PCI domain-containing protein (LOC100787034) in Glycine max [I1JT00]

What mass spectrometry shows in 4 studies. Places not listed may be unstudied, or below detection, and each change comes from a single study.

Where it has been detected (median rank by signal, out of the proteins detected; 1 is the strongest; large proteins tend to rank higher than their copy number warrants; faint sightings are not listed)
root — no. 370 of 5500 (1 study)
alternative protein food — no. 1700 of 4300 (1 study)
leaf — no. 2500 of 7200 (1 study)
seed — no. 2100 of 3500 (1 study)